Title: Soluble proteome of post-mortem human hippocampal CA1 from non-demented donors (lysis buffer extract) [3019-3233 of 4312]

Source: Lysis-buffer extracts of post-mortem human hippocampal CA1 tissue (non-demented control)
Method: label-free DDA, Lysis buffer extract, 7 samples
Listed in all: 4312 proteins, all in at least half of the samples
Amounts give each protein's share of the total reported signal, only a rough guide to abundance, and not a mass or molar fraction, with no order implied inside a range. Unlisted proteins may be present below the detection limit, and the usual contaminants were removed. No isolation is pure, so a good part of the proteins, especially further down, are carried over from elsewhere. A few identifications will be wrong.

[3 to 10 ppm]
ABCA7 (Phospholipid-transporting ATPase ABCA7): usual location: cell membrane and Golgi; ACSL5 (Long-chain-fatty-acid--CoA ligase 5): usual location: mitochondrion and endoplasmic reticulum; ADAM17 (Disintegrin and metalloproteinase domain-containing protein 17): usual location: cell membrane; AGK (Acylglycerol kinase, mitochondrial): usual location: mitochondrion; AIP (AH receptor-interacting protein): usual location: cytoplasm; AKAIN1 (A-kinase anchor protein inhibitor 1); ALDH1A3 (Retinaldehyde dehydrogenase 3): usual location: cytoplasm; AMPD3 (AMP deaminase 3); ANKRD46 (Ankyrin repeat domain-containing protein 46): usual location: membrane; APBB1 (Amyloid beta precursor protein binding family B member 1): usual location: cell membrane and cytoplasm; APOL2 (Apolipoprotein L2): usual location: cytoplasm; ARFGEF3 (Brefeldin A-inhibited guanine nucleotide-exchange protein 3): usual location: cytoplasm and cytoplasmic vesicle; ARL2BP (ADP-ribosylation factor-like protein 2-binding protein): usual location: cytoplasm and mitochondrion; ATCAY (Caytaxin): usual location: cell projection and axon; BAG1 (BAG family molecular chaperone regulator 1): usual location: nucleus and cytoplasm; BCAT2 (Branched-chain-amino-acid aminotransferase, mitochondrial): usual location: mitochondrion; BCO2 (Carotenoid-cleaving dioxygenase, mitochondrial): usual location: mitochondrion; BET1L (BET1-like protein): usual location: Golgi; BID (BH3-interacting domain death agonist): usual location: cytoplasm and mitochondrion.
BOD1L1 (Biorientation of chromosomes in cell division protein 1-like 1): usual location: chromosome; C2 (Complement C2): usual location: secreted and cell surface; C2orf88 (Small membrane A-kinase anchor protein): usual location: cell membrane; C9orf40 (Uncharacterized protein C9orf40); CAMLG (Guided entry of tail-anchored proteins factor CAMLG): usual location: endoplasmic reticulum; CAMSAP1 (Calmodulin-regulated spectrin-associated protein 1): usual location: cytoplasm and cytoskeleton; CAPN5 (Calpain-5); CARTPT (Cocaine- and amphetamine-regulated transcript protein): usual location: secreted; CCSAP (Centriole, cilia and spindle-associated protein): usual location: cytoplasm and cytoskeleton; CDC42EP1 (Cdc42 effector protein 1): usual location: endomembrane system and cytoplasm; CDH20 (Cadherin-20): usual location: cell membrane; CDKL5 (Cyclin-dependent kinase-like 5): usual location: nucleus and cytoplasm; CFHR2 (Complement factor H-related protein 2): usual location: secreted; CMAS (N-acylneuraminate cytidylyltransferase): usual location: nucleus; CNOT3 (CCR4-NOT transcription complex subunit 3): usual location: cytoplasm and nucleus; COL4A5 (Collagen alpha-5(IV) chain): usual location: secreted and extracellular space; COX7A2 (Cytochrome c oxidase subunit 7A2, mitochondrial): usual location: mitochondrion; CRTC1 (CREB-regulated transcription coactivator 1): usual location: cytoplasm and nucleus; CSDC2 (Cold shock domain-containing protein C2): usual location: nucleus and cytoplasm.
CSNK1E (Casein kinase I isoform epsilon): usual location: cytoplasm and nucleus; CSNK2A1 (Casein kinase II subunit alpha): usual location: nucleus; CSTF2 (Cleavage stimulation factor subunit 2): usual location: nucleus; CUL4B (Cullin-4B): usual location: cytoplasm and nucleus; DENND1A (DENN domain-containing protein 1A): usual location: cytoplasmic vesicle and clathrin-coated vesicle membrane; DGKE (Diacylglycerol kinase epsilon): usual location: membrane and cytoplasm; DHCR7 (7-dehydrocholesterol reductase): usual location: endoplasmic reticulum; DHPS (Deoxyhypusine synthase); DHRS7 (Dehydrogenase/reductase SDR family member 7): usual location: endoplasmic reticulum; DNAJB1 (DnaJ homolog subfamily B member 1): usual location: cytoplasm and nucleus; DNAJC12 (DnaJ homolog subfamily C member 12): usual location: cytoplasm; EGLN1 (Egl nine homolog 1): usual location: cytoplasm and nucleus; EHD2 (EH domain-containing protein 2): usual location: cell membrane and membrane; EIF5B (Eukaryotic translation initiation factor 5B): usual location: cytoplasm; ELANE (Neutrophil elastase): usual location: cytoplasmic vesicle and phagosome; EMC7 (Endoplasmic reticulum membrane protein complex subunit 7): usual location: endoplasmic reticulum; ENGASE (Cytosolic endo-beta-N-acetylglucosaminidase): usual location: cytoplasm and cytosol; ENPP4 (Bis(5'-adenosyl)-triphosphatase ENPP4): usual location: cell membrane; EPHA4 (Ephrin type-A receptor 4): usual location: cell membrane and cell projection.
FAAH (Fatty-acid amide hydrolase 1): usual location: endomembrane system and cytoplasm; FAM114A2 (Protein FAM114A2); FLT1 (Vascular endothelial growth factor receptor 1): usual location: cell membrane and endosome; FUBP3 (Far upstream element-binding protein 3): usual location: nucleus; FUCA1 (Tissue alpha-L-fucosidase): usual location: lysosome; FYCO1 (FYVE and coiled-coil domain-containing protein 1): usual location: cytoplasmic vesicle and autophagosome; GAD1 (Glutamate decarboxylase 1); GALE (UDP-glucose 4-epimerase); GALNT2 (Polypeptide N-acetylgalactosaminyltransferase 2): usual location: Golgi and secreted; GART (Trifunctional purine biosynthetic protein adenosine-3); GAS7 (Growth arrest-specific protein 7): usual location: cytoplasm; GFRA2 (GDNF family receptor alpha-2): usual location: cell membrane; GGT5 (Glutathione hydrolase 5 proenzyme): usual location: membrane; GLIPR2 (Golgi-associated plant pathogenesis-related protein 1): usual location: Golgi; GMPPA (Mannose-1-phosphate guanylyltransferase regulatory subunit alpha): usual location: cytoplasm; GNAI3 (Guanine nucleotide-binding protein G(i) subunit alpha-3): usual location: cytoplasm and cell membrane; GNAT2 (Guanine nucleotide-binding protein G(t) subunit alpha-2): usual location: cell projection and cilium; GOLM2 (Protein GOLM2): usual location: membrane; GOSR2 (Golgi SNAP receptor complex member 2): usual location: Golgi and endoplasmic reticulum.
GPR37L1 (G-protein coupled receptor 37-like 1): usual location: cell membrane and cell projection; GRN (Progranulin): usual location: secreted and lysosome; GSK3A (Glycogen synthase kinase-3 alpha); GSTM4 (Glutathione S-transferase Mu 4): usual location: cytoplasm; GSTT1 (Glutathione S-transferase theta-1): usual location: cytoplasm; HDAC2 (Histone deacetylase 2): usual location: nucleus and cytoplasm; HDHD3 (Haloacid dehalogenase-like hydrolase domain-containing protein 3); HECW2 (E3 ubiquitin-protein ligase HECW2): usual location: cytoplasm and cytoskeleton; HEPH (Hephaestin): usual location: basolateral cell membrane; HLA-A (HLA class I histocompatibility antigen, A alpha chain): usual location: cell membrane and endoplasmic reticulum; HLCS (Biotin--protein ligase): usual location: cytoplasm and mitochondrion; HMGN3 (High mobility group nucleosome-binding domain-containing protein 3): usual location: nucleus; HSPA1L (Heat shock 70 kDa protein 1-like); HTATSF1 (17S U2 SnRNP complex component HTATSF1): usual location: nucleus and chromosome; ICA1 (Islet cell autoantigen 1): usual location: cytoplasm and cytosol; IGFBP6 (Insulin-like growth factor-binding protein 6): usual location: secreted; IGLON5 (IgLON family member 5): usual location: secreted; KIF5C (Kinesin heavy chain isoform 5C): usual location: cytoplasm and cytoskeleton; KRT19 (Keratin, type I cytoskeletal 19).
LGI1 (Leucine-rich glioma-inactivated protein 1): usual location: secreted and synapse; LRG1 (Leucine-rich alpha-2-glycoprotein): usual location: secreted; LRP2 (Low-density lipoprotein receptor-related protein 2): usual location: apical cell membrane and endosome lumen; LRRC57 (Leucine-rich repeat-containing protein 57): usual location: membrane; LYRM4 (LYR motif-containing protein 4): usual location: mitochondrion and nucleus; LYSMD1 (LysM and putative peptidoglycan-binding domain-containing protein 1); MAN2A2 (Alpha-mannosidase 2x): usual location: Golgi; MAP2K2 (Dual specificity mitogen-activated protein kinase kinase 2): usual location: cytoplasm and membrane; MAP2K4 (Dual specificity mitogen-activated protein kinase kinase 4): usual location: cytoplasm and nucleus; MAP4K4 (Mitogen-activated protein kinase kinase kinase kinase 4): usual location: cytoplasm; MARK2 (Serine/threonine-protein kinase MARK2): usual location: cell membrane and cytoplasm; MECR (Enoyl-[acyl-carrier-protein] reductase, mitochondrial): usual location: mitochondrion and cytoplasm; MEGF8 (Multiple epidermal growth factor-like domains protein 8): usual location: membrane; MMAB (Corrinoid adenosyltransferase MMAB): usual location: mitochondrion; MMUT (Methylmalonyl-CoA mutase, mitochondrial): usual location: mitochondrion and cytoplasm; MOBP (Myelin-associated oligodendrocyte basic protein): usual location: cytoplasm and perinuclear region; MPZ (Myelin protein P0): usual location: cell membrane and myelin membrane; MT-ATP8 (ATP synthase F(0) complex subunit 8): usual location: mitochondrion; MT-ND4 (NADH-ubiquinone oxidoreductase chain 4): usual location: mitochondrion.
NCK2 (Cytoplasmic protein NCK2): usual location: cytoplasm and endoplasmic reticulum; NDUFA2 (NADH dehydrogenase [ubiquinone] 1 alpha subcomplex subunit 2): usual location: mitochondrion; NDUFB1 (NADH dehydrogenase [ubiquinone] 1 beta subcomplex subunit 1): usual location: mitochondrion; NDUFB8 (NADH dehydrogenase [ubiquinone] 1 beta subcomplex subunit 8, mitochondrial): usual location: mitochondrion; NEU1 (Sialidase-1): usual location: lysosome and cell membrane; NIBAN1 (Protein Niban 1): usual location: cytoplasm and membrane; NLGN2 (Neuroligin-2): usual location: cell membrane and postsynaptic cell membrane; NPLOC4 (Nuclear protein localization protein 4 homolog): usual location: cytoplasm and cytosol; NT5C3A (Cytosolic 5'-nucleotidase 3A): usual location: cytoplasm and endoplasmic reticulum; NUDT1 (Oxidized purine nucleoside triphosphate hydrolase): usual location: cytoplasm and cytosol; NUDT2 (Bis(5'-nucleosyl)-tetraphosphatase [asymmetrical]); NUDT9 (ADP-ribose pyrophosphatase, mitochondrial): usual location: mitochondrion; NUMB (Protein numb homolog): usual location: cell membrane and endosome membrane; OCIAD2 (OCIA domain-containing protein 2): usual location: endosome and mitochondrion; OCRL (Inositol polyphosphate 5-phosphatase OCRL): usual location: cytoplasmic vesicle and phagosome membrane; PCK2 (Phosphoenolpyruvate carboxykinase [GTP], mitochondrial): usual location: mitochondrion; PCSK1 (Neuroendocrine convertase 1): usual location: cytoplasmic vesicle and secretory vesicle; PDE6D (Retinal rod rhodopsin-sensitive cGMP 3',5'-cyclic phosphodiesterase subunit delta): usual location: cytoplasm and cytosol; PEF1 (Peflin): usual location: cytoplasm and endoplasmic reticulum.
PENK (Proenkephalin-A): usual location: cytoplasmic vesicle and secretory vesicle; PGAP1 (GPI inositol-deacylase): usual location: endoplasmic reticulum; PGPEP1 (Pyroglutamyl-peptidase 1): usual location: cytoplasm; PHACTR1 (Phosphatase and actin regulator 1): usual location: cytoplasm and synapse; PHF5A (PHD finger-like domain-containing protein 5A): usual location: nucleus; PHLDB1 (Pleckstrin homology-like domain family B member 1); PI4K2A (Phosphatidylinositol 4-kinase type 2-alpha): usual location: Golgi and membrane raft; PKP4 (Plakophilin-4): usual location: cell junction and desmosome; PLCD4 (1-phosphatidylinositol 4,5-bisphosphate phosphodiesterase delta-4): usual location: membrane and nucleus; PLOD2 (Procollagen-lysine,2-oxoglutarate 5-dioxygenase 2): usual location: rough endoplasmic reticulum membrane; PNMA8B (Paraneoplastic antigen-like protein 8B); PPP2R5C (Serine/threonine-protein phosphatase 2A 56 kDa regulatory subunit gamma isoform): usual location: nucleus and chromosome; PRUNE2 (Protein prune homolog 2): usual location: cytoplasm; RAB12 (Ras-related protein Rab-12): usual location: recycling endosome membrane and lysosome; REEP1 (Receptor expression-enhancing protein 1): usual location: membrane and mitochondrion; RHOT1 (Mitochondrial Rho GTPase 1): usual location: mitochondrion; RPA3 (Replication protein A 14 kDa subunit): usual location: nucleus; RPIA (Ribose-5-phosphate isomerase); RPL10A (Large ribosomal subunit protein uL1): usual location: cytoplasm.
RPL36 (Large ribosomal subunit protein eL36): usual location: cytoplasm and cytosol; RPS13 (Small ribosomal subunit protein uS15): usual location: cytoplasm and nucleus; RPS17 (Small ribosomal subunit protein eS17): usual location: cytoplasm and nucleus; RPS6 (Small ribosomal subunit protein eS6): usual location: cytoplasm and nucleus; RUSF1 (RUS family member 1): usual location: membrane; SAP18 (Histone deacetylase complex subunit SAP18): usual location: nucleus and cytoplasm; SEC13 (Protein SEC13 homolog): usual location: cytoplasmic vesicle and copii-coated vesicle membrane; SEL1L (Protein sel-1 homolog 1): usual location: endoplasmic reticulum; SERPINI1 (Neuroserpin): usual location: secreted and cytoplasmic vesicle; SFXN1 (Sideroflexin-1): usual location: mitochondrion; SGCD (Delta-sarcoglycan): usual location: cell membrane and sarcolemma; SLC12A6 (Solute carrier family 12 member 6): usual location: cell membrane and basolateral cell membrane; SLC30A9 (Proton-coupled zinc antiporter SLC30A9, mitochondrial): usual location: mitochondrion and nucleus; SLC38A2 (Sodium-coupled neutral amino acid symporter 2): usual location: cell membrane; SLC39A10 (Zinc transporter ZIP10): usual location: cell membrane and apical cell membrane; SLC6A17 (Sodium-dependent neutral amino acid transporter SLC6A17): usual location: cytoplasmic vesicle and secretory vesicle; SND1 (Staphylococcal nuclease domain-containing protein 1): usual location: cytoplasm and nucleus; SNTB2 (Beta-2-syntrophin): usual location: membrane and cytoplasmic vesicle; SNX3 (Sorting nexin-3): usual location: early endosome and cytoplasmic vesicle.
SNX6 (Sorting nexin-6): usual location: early endosome and early endosome membrane; SORBS3 (Vinexin): usual location: cell junction and cytoplasm; SPG7 (Mitochondrial inner membrane m-AAA protease component paraplegin): usual location: mitochondrion; SPTA1 (Spectrin alpha chain, erythrocytic 1): usual location: cytoplasm and cytoskeleton; SRSF5 (Serine/arginine-rich splicing factor 5): usual location: nucleus; STAM2 (Signal transducing adapter molecule 2): usual location: cytoplasm and early endosome membrane; SYNPR (Synaptoporin): usual location: cytoplasmic vesicle and secretory vesicle; TANC2 (Protein TANC2): usual location: cell projection and dendritic spine; TBC1D5 (TBC1 domain family member 5): usual location: endosome membrane and cytoplasmic vesicle; TFAM (Transcription factor A, mitochondrial): usual location: mitochondrion; TGFBI (Transforming growth factor-beta-induced protein ig-h3): usual location: secreted and extracellular space; THEMIS (Protein THEMIS): usual location: cytoplasm and nucleus; THTPA (Thiamine-triphosphatase): usual location: cytoplasm; TIMM10B (Mitochondrial import inner membrane translocase subunit Tim10 B): usual location: mitochondrion; TMED1 (Transmembrane emp24 domain-containing protein 1): usual location: cell membrane and endoplasmic reticulum; TMEFF2 (Tomoregulin-2): usual location: membrane and secreted; TMEM106B (Transmembrane protein 106B): usual location: late endosome membrane and lysosome; TMEM263 (Transmembrane protein 263): usual location: membrane; TMEM30A (Cell cycle control protein 50A): usual location: membrane and cell membrane.
TMX4 (Thioredoxin-related transmembrane protein 4): usual location: nucleus and endoplasmic reticulum; TNRC6B (Trinucleotide repeat-containing gene 6B protein): usual location: cytoplasm and p-body; TOMM40L (Mitochondrial import receptor subunit TOM40B): usual location: mitochondrion; TRIAP1 (TP53-regulated inhibitor of apoptosis 1): usual location: mitochondrion; TRIM16L (Tripartite motif-containing protein 16-like protein): usual location: cytoplasm; TSC22D2 (TSC22 domain family protein 2); TTN (Titin): usual location: cytoplasm and nucleus; TTYH3 (Protein tweety homolog 3): usual location: cell membrane; TULP1 (Tubby-related protein 1): usual location: cytoplasm and cell membrane; TUSC3 (Dolichyl-diphosphooligosaccharide--protein glycosyltransferase subunit TUSC3): usual location: endoplasmic reticulum; TXLNA (Alpha-taxilin); UBE2D3 (Ubiquitin-conjugating enzyme E2 D3): usual location: cell membrane and endosome membrane; UBE4B (Ubiquitin conjugation factor E4 B): usual location: cytoplasm and nucleus; UBLCP1 (Ubiquitin-like domain-containing CTD phosphatase 1): usual location: nucleus; UGDH (UDP-glucose 6-dehydrogenase); UNC13A (Protein unc-13 homolog A): usual location: cytoplasm and cell membrane; UTRN (Utrophin): usual location: postsynaptic cell membrane and cytoplasm; VARS1 (Valine--tRNA ligase); VASN (Vasorin): usual location: membrane and secreted.
WDR77 (Methylosome protein WDR77): usual location: nucleus and cytoplasm; WDSUB1 (WD repeat, SAM and U-box domain-containing protein 1); WWOX (WW domain-containing oxidoreductase): usual location: cytoplasm and nucleus; XPNPEP3 (Xaa-Pro aminopeptidase 3): usual location: mitochondrion and cytoplasm; YTHDF3 (YTH domain-containing family protein 3): usual location: cytoplasm and cytosol; ZMPSTE24 (CAAX prenyl protease 1 homolog): usual location: endoplasmic reticulum and nucleus.